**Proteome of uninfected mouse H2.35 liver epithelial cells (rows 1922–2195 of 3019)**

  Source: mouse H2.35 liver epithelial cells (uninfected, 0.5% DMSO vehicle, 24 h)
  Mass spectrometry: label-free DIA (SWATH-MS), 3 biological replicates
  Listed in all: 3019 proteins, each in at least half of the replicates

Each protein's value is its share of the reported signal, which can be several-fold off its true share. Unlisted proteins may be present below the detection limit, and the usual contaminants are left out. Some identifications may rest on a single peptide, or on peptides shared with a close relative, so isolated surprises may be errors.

| Rank | Symbol | Protein | Abundance (ppm) | Found in |
| --- | --- | --- | --- | --- |
| 1922 | Mtnd1 | NADH-ubiquinone oxidoreductase chain 1 | 15 | 3/3 |
| 1923 | Coro7 | Coronin-7 | 15 | 3/3 |
| 1924 | Haus6 | HAUS augmin-like complex, subunit 6 | 15 | 3/3 |
| 1925 | Fxr1 | RNA-binding protein FXR1 | 15 | 3/3 |
| 1926 | Arl6ip6 | ADP-ribosylation factor-like protein 6-interacting protein 6 | 15 | 3/3 |
| 1927 | Echdc3 | Enoyl-CoA hydratase domain-containing protein 3, mitochondrial | 15 | 3/3 |
| 1928 | Aars2 | Alanine--tRNA ligase, mitochondrial | 15 | 3/3 |
| 1929 | Cdkn2c | Cyclin-dependent kinase 4 inhibitor C | 15 | 3/3 |
| 1930 | Hccs | Holocytochrome c-type synthase | 15 | 3/3 |
| 1931 | Kif23 | Kinesin-like protein KIF23 | 14 | 3/3 |
| 1932 | Edc3 | Enhancer of mRNA-decapping protein 3 | 14 | 3/3 |
| 1933 | Ppil2 | RING-type E3 ubiquitin-protein ligase PPIL2 | 14 | 3/3 |
| 1934 | Senp3 | Sentrin-specific protease 3 | 14 | 3/3 |
| 1935 | Cdk5 | Cyclin-dependent kinase 5 | 14 | 3/3 |
| 1936 | Ufm1 | Ubiquitin-fold modifier 1 | 14 | 3/3 |
| 1937 | Las1l | Ribosomal biogenesis protein LAS1L | 14 | 3/3 |
| 1938 | Ttc1 | Tetratricopeptide repeat protein 1 | 14 | 3/3 |
| 1939 | Slain2 | SLAIN motif-containing protein 2 | 14 | 3/3 |
| 1940 | Prkab1 | 5'-AMP-activated protein kinase subunit beta-1 | 14 | 3/3 |
| 1941 | Crk | Adapter molecule crk | 14 | 3/3 |
| 1942 | Q80X32 | UPF0461 protein C5orf24 homolog | 14 | 3/3 |
| 1943 | Dhcr24 | Delta(24)-sterol reductase | 14 | 3/3 |
| 1944 | Tmx3 | Protein disulfide-isomerase TMX3 | 14 | 3/3 |
| 1945 | Imp3 | U3 small nucleolar ribonucleoprotein protein IMP3 | 14 | 3/3 |
| 1946 | Cog5 | Conserved oligomeric Golgi complex subunit 5 | 14 | 3/3 |
| 1947 | Slc27a4 | Long-chain fatty acid transport protein 4 | 14 | 3/3 |
| 1948 | Sptlc2 | Serine palmitoyltransferase 2 | 14 | 3/3 |
| 1949 | Cog2 | Conserved oligomeric Golgi complex subunit 2 | 14 | 3/3 |
| 1950 | Nit1 | Deaminated glutathione amidase | 14 | 3/3 |
| 1951 | Rhot2 | Mitochondrial Rho GTPase 2 | 14 | 3/3 |
| 1952 | Nemf | Ribosome quality control complex subunit NEMF | 14 | 3/3 |
| 1953 | Smarcd2 | SWI/SNF-related matrix-associated actin-dependent regulator of chromatin subfamily D member 2 | 14 | 3/3 |
| 1954 | Sdf4 | 45 kDa calcium-binding protein | 14 | 3/3 |
| 1955 | Mecp2 | Methyl-CpG-binding protein 2 | 14 | 3/3 |
| 1956 | Sars1 | Serine--tRNA ligase, cytoplasmic | 14 | 3/3 |
| 1957 | Ubxn7 | UBX domain-containing protein 7 | 14 | 3/3 |
| 1958 | Pcyox1 | Prenylcysteine oxidase 1 | 14 | 3/3 |
| 1959 | Mrps24 | Small ribosomal subunit protein uS3m | 14 | 3/3 |
| 1960 | Nosip | Nitric oxide synthase-interacting protein | 14 | 3/3 |
| 1961 | Ttc27 | Tetratricopeptide repeat protein 27 | 14 | 3/3 |
| 1962 | Ppan | Suppressor of SWI4 1 homolog | 14 | 3/3 |
| 1963 | Zc3h7b | Zinc finger CCCH type-containing 7B | 14 | 3/3 |
| 1964 | Ints6 | Integrator complex subunit 6 | 14 | 3/3 |
| 1965 | Stap2 | Signal-transducing adaptor protein 2 | 14 | 3/3 |
| 1966 | Nme3 | Nucleoside diphosphate kinase 3 | 14 | 3/3 |
| 1967 | Pkd2 | Polycystin-2 | 14 | 3/3 |
| 1968 | Capn5 | Calpain-5 | 14 | 3/3 |
| 1969 | Nelfa | Negative elongation factor A | 14 | 3/3 |
| 1970 | Heatr6 | HEAT repeat-containing protein 6 | 14 | 3/3 |
| 1971 | Nudcd3 | NudC domain-containing protein 3 | 14 | 3/3 |
| 1972 | Ercc6l | DNA excision repair protein ERCC-6-like | 14 | 3/3 |
| 1973 | Tma16 | Translation machinery-associated protein 16 | 14 | 3/3 |
| 1974 | Ndufa3 | NADH dehydrogenase [ubiquinone] 1 alpha subcomplex subunit 3 | 14 | 3/3 |
| 1975 | Toe1 | Target of EGR1 protein 1 | 14 | 3/3 |
| 1976 | Atp2b1 | Plasma membrane calcium-transporting ATPase 1 | 14 | 3/3 |
| 1977 | Psme4 | Proteasome activator complex subunit 4 | 14 | 3/3 |
| 1978 | Bpnt2 | Golgi-resident adenosine 3',5'-bisphosphate 3'-phosphatase | 14 | 3/3 |
| 1979 | Ap3s2 | AP-3 complex subunit sigma-2 | 14 | 3/3 |
| 1980 | Bzw2 | eIF5-mimic protein 1 | 14 | 3/3 |
| 1981 | Hacd2 | Very-long-chain (3R)-3-hydroxyacyl-CoA dehydratase 2 | 13 | 3/3 |
| 1982 | Ovca2 | Esterase OVCA2 | 13 | 3/3 |
| 1983 | Pten | Phosphatidylinositol 3,4,5-trisphosphate 3-phosphatase and dual-specificity protein phosphatase PTEN | 13 | 3/3 |
| 1984 | Selenbp1 | Methanethiol oxidase | 13 | 3/3 |
| 1985 | Nol7 | U3 small nucleolar RNA-associated protein NOL7 | 13 | 3/3 |
| 1986 | Vps72 | Vacuolar protein sorting-associated protein 72 homolog | 13 | 3/3 |
| 1987 | Anapc2 | Anaphase-promoting complex subunit 2 | 13 | 3/3 |
| 1988 | Abhd10 | Palmitoyl-protein thioesterase ABHD10, mitochondrial | 13 | 3/3 |
| 1989 | Gna13 | Guanine nucleotide-binding protein subunit alpha-13 | 13 | 3/3 |
| 1990 | Plin2 | Perilipin-2 | 13 | 3/3 |
| 1991 | Trmt6 | tRNA (adenine(58)-N(1))-methyltransferase non-catalytic subunit TRM6 | 13 | 3/3 |
| 1992 | Alg5 | Dolichyl-phosphate beta-glucosyltransferase | 13 | 3/3 |
| 1993 | Exoc8 | Exocyst complex component 8 | 13 | 3/3 |
| 1994 | Q8C5K5 | Uncharacterized protein CXorf38 homolog | 13 | 3/3 |
| 1995 | Ide | Insulin-degrading enzyme | 13 | 3/3 |
| 1996 | Trappc11 | Trafficking protein particle complex subunit 11 | 13 | 3/3 |
| 1997 | Cnpy4 | Protein canopy homolog 4 | 13 | 3/3 |
| 1998 | Chek2 | Serine/threonine-protein kinase Chk2 | 13 | 3/3 |
| 1999 | Sf3b5 | Splicing factor 3B subunit 5 | 13 | 3/3 |
| 2000 | Med19 | Mediator of RNA polymerase II transcription subunit 19 | 13 | 3/3 |
| 2001 | Rala | Ras-related protein Ral-A | 13 | 3/3 |
| 2002 | Dvl2 | Segment polarity protein dishevelled homolog DVL-2 | 13 | 3/3 |
| 2003 | Gtf2e1 | General transcription factor IIE subunit 1 | 13 | 3/3 |
| 2004 | Abhd6 | Monoacylglycerol lipase ABHD6 | 13 | 3/3 |
| 2005 | Uhrf2 | E3 ubiquitin-protein ligase UHRF2 | 13 | 3/3 |
| 2006 | Dock1 | Dedicator of cytokinesis protein 1 | 13 | 3/3 |
| 2007 | Q9D937 | Uncharacterized protein C11orf98 homolog | 13 | 3/3 |
| 2008 | Taok1 | Serine/threonine-protein kinase TAO1 | 13 | 3/3 |
| 2009 | Scaf8 | SR-related and CTD-associated factor 8 | 13 | 3/3 |
| 2010 | Tm9sf2 | Transmembrane 9 superfamily member 2 | 13 | 3/3 |
| 2011 | Slx9 | Ribosome biogenesis protein SLX9 homolog | 13 | 3/3 |
| 2012 | Anxa8 | Annexin A8 | 13 | 3/3 |
| 2013 | Clip2 | CAP-Gly domain-containing linker protein 2 | 13 | 3/3 |
| 2014 | Arhgap18 | Rho GTPase-activating protein 18 | 13 | 3/3 |
| 2015 | Rabggta | Geranylgeranyl transferase type-2 subunit alpha | 13 | 3/3 |
| 2016 | Nubp1 | Cytosolic Fe-S cluster assembly factor NUBP1 | 13 | 3/3 |
| 2017 | Nmd3 | 60S ribosomal export protein NMD3 | 13 | 3/3 |
| 2018 | Mindy1 | Ubiquitin carboxyl-terminal hydrolase MINDY-1 | 13 | 3/3 |
| 2019 | Kin | DNA/RNA-binding protein KIN17 | 13 | 3/3 |
| 2020 | Cd9 | CD9 antigen | 13 | 3/3 |
| 2021 | Znhit2 | Zinc finger HIT domain-containing protein 2 | 13 | 3/3 |
| 2022 | Eif3j1 | Eukaryotic translation initiation factor 3 subunit J-A | 13 | 3/3 |
| 2023 | Tmed5 | Transmembrane emp24 domain-containing protein 5 | 13 | 3/3 |
| 2024 | Nudt12 | NAD-capped RNA hydrolase NUDT12 | 13 | 3/3 |
| 2025 | Vrk2 | Serine/threonine-protein kinase VRK2 | 13 | 3/3 |
| 2026 | Pgpep1 | Pyroglutamyl-peptidase 1 | 13 | 2/3 |
| 2027 | Cmtm4 | CKLF-like MARVEL transmembrane domain-containing protein 4 | 13 | 3/3 |
| 2028 | Aaas | Aladin | 13 | 3/3 |
| 2029 | Ensa | Alpha-endosulfine | 13 | 3/3 |
| 2030 | Chmp7 | Charged multivesicular body protein 7 | 12 | 3/3 |
| 2031 | Lasp1 | LIM and SH3 domain protein 1 | 12 | 2/3 |
| 2032 | Gatd1 | Glutamine amidotransferase-like class 1 domain-containing protein 1 | 12 | 3/3 |
| 2033 | Atg5 | Autophagy protein 5 | 12 | 3/3 |
| 2034 | Rpap1 | RNA polymerase II-associated protein 1 | 12 | 2/3 |
| 2035 | Lrrc20 | Leucine-rich repeat-containing protein 20 | 12 | 3/3 |
| 2036 | Supv3l1 | ATP-dependent RNA helicase SUPV3L1, mitochondrial | 12 | 3/3 |
| 2037 | Safb2 | Scaffold attachment factor B2 | 12 | 3/3 |
| 2038 | Nsrp1 | Nuclear speckle splicing regulatory protein 1 | 12 | 3/3 |
| 2039 | Irgm1 | Immunity-related GTPase family M protein 1 | 12 | 3/3 |
| 2040 | Ascc1 | Activating signal cointegrator 1 complex subunit 1 | 12 | 3/3 |
| 2041 | Itch | E3 ubiquitin-protein ligase Itchy | 12 | 3/3 |
| 2042 | Amfr | E3 ubiquitin-protein ligase AMFR | 12 | 3/3 |
| 2043 | Prpf38b | Pre-mRNA-splicing factor 38B | 12 | 3/3 |
| 2044 | Ctsl | Procathepsin L | 12 | 3/3 |
| 2045 | Slc30a7 | Zinc transporter 7 | 12 | 3/3 |
| 2046 | Nusap1 | Nucleolar and spindle-associated protein 1 | 12 | 3/3 |
| 2047 | Pwp1 | Periodic tryptophan protein 1 homolog | 12 | 3/3 |
| 2048 | Gnaq | Guanine nucleotide-binding protein G(q) subunit alpha | 12 | 3/3 |
| 2049 | Mettl13 | eEF1A lysine and N-terminal methyltransferase | 12 | 3/3 |
| 2050 | Fcsk | L-fucose kinase | 12 | 3/3 |
| 2051 | Fbxl15 | F-box/LRR-repeat protein 15 | 12 | 3/3 |
| 2052 | Tcirg1 | V-type proton ATPase subunit a | 12 | 3/3 |
| 2053 | Gmppa | Mannose-1-phosphate guanylyltransferase regulatory subunit alpha | 12 | 3/3 |
| 2054 | Hs1bp3 | HCLS1-binding protein 3 | 12 | 3/3 |
| 2055 | Polr1d | DNA-directed RNA polymerases I and III subunit RPAC2 | 12 | 3/3 |
| 2056 | Cdkn1b | Cyclin-dependent kinase inhibitor 1B | 12 | 3/3 |
| 2057 | Card19 | Caspase recruitment domain-containing protein 19 | 12 | 3/3 |
| 2058 | Pno1 | RNA-binding protein PNO1 | 12 | 3/3 |
| 2059 | Cpsf3 | Cleavage and polyadenylation specificity factor subunit 3 | 12 | 3/3 |
| 2060 | Plod1 | Procollagen-lysine,2-oxoglutarate 5-dioxygenase 1 | 12 | 3/3 |
| 2061 | Stub1 | E3 ubiquitin-protein ligase CHIP | 12 | 3/3 |
| 2062 | Man2a1 | Alpha-mannosidase 2 | 12 | 3/3 |
| 2063 | Hs2st1 | Heparan sulfate 2-O-sulfotransferase 1 | 12 | 3/3 |
| 2064 | Nif3l1 | NIF3-like protein 1 | 12 | 3/3 |
| 2065 | Apool | MICOS complex subunit Mic27 | 12 | 3/3 |
| 2066 | Parp10 | Protein mono-ADP-ribosyltransferase PARP10 | 12 | 3/3 |
| 2067 | Rbm12 | RNA-binding protein 12 | 12 | 3/3 |
| 2068 | Ptcd2 | Pentatricopeptide repeat-containing protein 2, mitochondrial | 12 | 3/3 |
| 2069 | Cryz | Quinone oxidoreductase | 12 | 3/3 |
| 2070 | Rap1gds1 | Rap1 GTPase-GDP dissociation stimulator 1 | 12 | 3/3 |
| 2071 | Ppm1a | Protein phosphatase 1A | 12 | 3/3 |
| 2072 | Nxt1 | NTF2-related export protein 1 | 12 | 3/3 |
| 2073 | Rmdn3 | Regulator of microtubule dynamics protein 3 | 12 | 3/3 |
| 2074 | Adar | Double-stranded RNA-specific adenosine deaminase | 12 | 3/3 |
| 2075 | Pcid2 | PCI domain-containing protein 2 | 12 | 3/3 |
| 2076 | Kars1 | Lysine--tRNA ligase | 12 | 3/3 |
| 2077 | Ube2r2 | Ubiquitin-conjugating enzyme E2 R2 | 12 | 3/3 |
| 2078 | Fam177a1 | Protein FAM177A1 | 12 | 3/3 |
| 2079 | Dpp7 | Dipeptidyl peptidase 2 | 12 | 3/3 |
| 2080 | Pcca | Propionyl-CoA carboxylase alpha chain, mitochondrial | 12 | 3/3 |
| 2081 | Smim20 | Small integral membrane protein 20 | 12 | 3/3 |
| 2082 | Acox1 | Peroxisomal acyl-coenzyme A oxidase 1 | 12 | 3/3 |
| 2083 | Dcaf7 | DDB1- and CUL4-associated factor 7 | 12 | 3/3 |
| 2084 | Sumf2 | Inactive C-alpha-formylglycine-generating enzyme 2 | 12 | 3/3 |
| 2085 | Cox20 | Cytochrome c oxidase assembly protein COX20, mitochondrial | 12 | 3/3 |
| 2086 | Wdr44 | WD repeat-containing protein 44 | 12 | 3/3 |
| 2087 | Sqle | Squalene monooxygenase | 12 | 3/3 |
| 2088 | Cyp2s1 | Cytochrome P450 2S1 | 12 | 3/3 |
| 2089 | Gins1 | DNA replication complex GINS protein PSF1 | 12 | 3/3 |
| 2090 | Rab4b | Ras-related protein Rab-4B | 12 | 3/3 |
| 2091 | Spag9 | C-Jun-amino-terminal kinase-interacting protein 4 | 12 | 3/3 |
| 2092 | Tbrg4 | FAST kinase domain-containing protein 4 | 12 | 3/3 |
| 2093 | Gnl2 | Nucleolar GTP-binding protein 2 | 11 | 3/3 |
| 2094 | Ascc2 | Activating signal cointegrator 1 complex subunit 2 | 11 | 3/3 |
| 2095 | Arhgap5 | Rho GTPase-activating protein 5 | 11 | 3/3 |
| 2096 | Ccdc90b | Coiled-coil domain-containing protein 90B, mitochondrial | 11 | 3/3 |
| 2097 | Glb1 | Beta-galactosidase | 11 | 3/3 |
| 2098 | Uprt | Uracil phosphoribosyltransferase homolog | 11 | 3/3 |
| 2099 | Ddrgk1 | DDRGK domain-containing protein 1 | 11 | 3/3 |
| 2100 | Uba5 | Ubiquitin-like modifier-activating enzyme 5 | 11 | 3/3 |
| 2101 | Med4 | Mediator of RNA polymerase II transcription subunit 4 | 11 | 3/3 |
| 2102 | Znrd2 | Protein ZNRD2 | 11 | 3/3 |
| 2103 | Yes1 | Tyrosine-protein kinase Yes | 11 | 3/3 |
| 2104 | Dctn5 | Dynactin subunit 5 | 11 | 3/3 |
| 2105 | Tex10 | Testis-expressed protein 10 | 11 | 3/3 |
| 2106 | Ltv1 | Protein LTV1 homolog | 11 | 3/3 |
| 2107 | Mrgbp | MRG/MORF4L-binding protein | 11 | 3/3 |
| 2108 | Vps26c | Vacuolar protein sorting-associated protein 26C | 11 | 3/3 |
| 2109 | Loxl2 | Lysyl oxidase homolog 2 | 11 | 3/3 |
| 2110 | Ckap2 | Cytoskeleton-associated protein 2 | 11 | 3/3 |
| 2111 | Ppox | Protoporphyrinogen oxidase | 11 | 3/3 |
| 2112 | Fkbp11 | Peptidyl-prolyl cis-trans isomerase FKBP11 | 11 | 3/3 |
| 2113 | Dnajc17 | DnaJ homolog subfamily C member 17 | 11 | 3/3 |
| 2114 | Sde2 | Splicing regulator SDE2 | 11 | 3/3 |
| 2115 | Ubac2 | Ubiquitin-associated domain-containing protein 2 | 11 | 3/3 |
| 2116 | Utp11 | Probable U3 small nucleolar RNA-associated protein 11 | 11 | 3/3 |
| 2117 | Ubxn6 | UBX domain-containing protein 6 | 11 | 3/3 |
| 2118 | Camk1 | Calcium/calmodulin-dependent protein kinase type 1 | 11 | 3/3 |
| 2119 | Mrpl34 | Large ribosomal subunit protein bL34m | 11 | 3/3 |
| 2120 | Gins2 | DNA replication complex GINS protein PSF2 | 11 | 3/3 |
| 2121 | Phc2 | Polyhomeotic-like protein 2 | 11 | 3/3 |
| 2122 | Rrp7a | Ribosomal RNA-processing protein 7 homolog A | 11 | 3/3 |
| 2123 | Slc39a7 | Zinc transporter SLC39A7 | 11 | 3/3 |
| 2124 | Nkap | NF-kappa-B-activating protein | 11 | 3/3 |
| 2125 | Tax1bp1 | Tax1-binding protein 1 homolog | 11 | 3/3 |
| 2126 | Gng5 | Guanine nucleotide-binding protein G(I)/G(S)/G(O) subunit gamma-5 | 11 | 3/3 |
| 2127 | Armc10 | Armadillo repeat-containing protein 10 | 11 | 3/3 |
| 2128 | Dnajc11 | DnaJ homolog subfamily C member 11 | 11 | 3/3 |
| 2129 | Rictor | Rapamycin-insensitive companion of mTOR | 11 | 3/3 |
| 2130 | Dnaaf5 | Dynein axonemal assembly factor 5 | 11 | 3/3 |
| 2131 | Surf6 | Surfeit locus protein 6 | 11 | 3/3 |
| 2132 | Ube2g1 | Ubiquitin-conjugating enzyme E2 G1 | 11 | 3/3 |
| 2133 | Dnajc21 | DnaJ homolog subfamily C member 21 | 11 | 3/3 |
| 2134 | Gins4 | DNA replication complex GINS protein SLD5 | 11 | 3/3 |
| 2135 | Wls | Protein wntless homolog | 11 | 3/3 |
| 2136 | Mrpl1 | Large ribosomal subunit protein uL1m | 11 | 3/3 |
| 2137 | Zng1 | Zinc-regulated GTPase metalloprotein activator 1 | 11 | 3/3 |
| 2138 | Polr2g | DNA-directed RNA polymerase II subunit RPB7 | 11 | 3/3 |
| 2139 | Slc12a2 | Solute carrier family 12 member 2 | 11 | 3/3 |
| 2140 | Ptpn12 | Tyrosine-protein phosphatase non-receptor type 12 | 11 | 3/3 |
| 2141 | Oxct1 | Succinyl-CoA:3-ketoacid coenzyme A transferase 1, mitochondrial | 11 | 3/3 |
| 2142 | Lmbrd2 | G-protein coupled receptor-associated protein LMBRD2 | 11 | 3/3 |
| 2143 | Dhx37 | DEAH (Asp-Glu-Ala-His) box polypeptide 37 | 11 | 3/3 |
| 2144 | Kif20b | Kinesin-like protein KIF20B | 11 | 3/3 |
| 2145 | Pmf1 | Polyamine-modulated factor 1 | 11 | 3/3 |
| 2146 | Prcc | Papillary Renal Cell carcinoma (Translocation-associated) | 11 | 3/3 |
| 2147 | Pnpo | Pyridoxine-5'-phosphate oxidase | 11 | 3/3 |
| 2148 | Mrpl51 | Large ribosomal subunit protein mL51 | 11 | 3/3 |
| 2149 | Get4 | Golgi to ER traffic protein 4 homolog | 11 | 3/3 |
| 2150 | Pdrg1 | p53 and DNA damage-regulated protein 1 | 10 | 3/3 |
| 2151 | Agpat3 | 1-acyl-sn-glycerol-3-phosphate acyltransferase gamma | 10 | 3/3 |
| 2152 | Septin6 | Septin-6 | 10 | 3/3 |
| 2153 | Taf9 | Transcription initiation factor TFIID subunit 9 | 10 | 3/3 |
| 2154 | Nbas | Neuroblastoma-amplified sequence | 10 | 3/3 |
| 2155 | Acbd6 | Acyl-CoA-binding domain-containing protein 6 | 10 | 3/3 |
| 2156 | Mmtag2 | Multiple myeloma tumor-associated protein 2 homolog | 10 | 3/3 |
| 2157 | Srp54 | Signal recognition particle subunit SRP54 | 10 | 3/3 |
| 2158 | Sbds | Ribosome maturation protein SBDS | 10 | 3/3 |
| 2159 | Ccz1 | Vacuolar fusion protein CCZ1 homolog | 10 | 3/3 |
| 2160 | RtcA | RNA 3'-terminal phosphate cyclase | 10 | 3/3 |
| 2161 | Nr3c1 | Glucocorticoid receptor | 10 | 3/3 |
| 2162 | Csnk1e | Casein kinase I isoform epsilon | 10 | 3/3 |
| 2163 | Brd2 | Bromodomain-containing protein 2 | 10 | 3/3 |
| 2164 | Hspbap1 | HSPB1-associated protein 1 | 10 | 3/3 |
| 2165 | Hdac3 | Histone deacetylase 3 | 10 | 3/3 |
| 2166 | Zfyve16 | Zinc finger FYVE domain-containing protein 16 | 10 | 3/3 |
| 2167 | Nipsnap1 | Protein NipSnap homolog 1 | 10 | 3/3 |
| 2168 | Brd7 | Bromodomain-containing protein 7 | 10 | 3/3 |
| 2169 | Lonp2 | Lon protease homolog 2, peroxisomal | 10 | 3/3 |
| 2170 | Foxk2 | Forkhead box protein K2 | 10 | 3/3 |
| 2171 | Pik3r4 | Phosphoinositide 3-kinase regulatory subunit 4 | 10 | 3/3 |
| 2172 | Ptbp2 | Polypyrimidine tract-binding protein 2 | 10 | 3/3 |
| 2173 | Abcf3 | ATP-binding cassette sub-family F member 3 | 10 | 3/3 |
| 2174 | Glipr2 | Golgi-associated plant pathogenesis-related protein 1 | 10 | 3/3 |
| 2175 | Scamp1 | Secretory carrier-associated membrane protein 1 | 10 | 3/3 |
| 2176 | B3glct | Beta-1,3-glucosyltransferase | 9.9 | 3/3 |
| 2177 | Ttc38 | Tetratricopeptide repeat protein 38 | 9.9 | 3/3 |
| 2178 | Slc9a1 | Sodium/hydrogen exchanger 1 | 9.9 | 3/3 |
| 2179 | Arpc1a | Actin-related protein 2/3 complex subunit 1A | 9.9 | 3/3 |
| 2180 | Kti12 | Protein KTI12 homolog | 9.9 | 3/3 |
| 2181 | Dpy30 | Protein dpy-30 homolog | 9.9 | 3/3 |
| 2182 | Pex16 | Peroxisomal membrane protein PEX16 | 9.9 | 3/3 |
| 2183 | Pqbp1 | Polyglutamine-binding protein 1 | 9.9 | 3/3 |
| 2184 | Noc3l | Nucleolar complex protein 3 homolog | 9.8 | 3/3 |
| 2185 | Cdc27 | Cell division cycle protein 27 homolog | 9.8 | 3/3 |
| 2186 | Chlsn | Cholesin | 9.8 | 3/3 |
| 2187 | Vps33a | Vacuolar protein sorting-associated protein 33A | 9.7 | 3/3 |
| 2188 | Gnai2 | Guanine nucleotide-binding protein G(i) subunit alpha-2 | 9.7 | 3/3 |
| 2189 | Rab3a | Ras-related protein Rab-3A | 9.7 | 3/3 |
| 2190 | Arln | Sarcoplasmic/endoplasmic reticulum calcium ATPase regulator ARLN | 9.6 | 3/3 |
| 2191 | Fam32a | Protein FAM32A | 9.6 | 3/3 |
| 2192 | Smap1 | Stromal membrane-associated protein 1 | 9.6 | 3/3 |
| 2193 | Otulin | Ubiquitin thioesterase otulin | 9.6 | 3/3 |
| 2194 | Tjp1 | Tight junction protein 1 | 9.6 | 2/3 |
| 2195 | Tceal9 | Transcription elongation factor A protein-like 9 | 9.5 | 3/3 |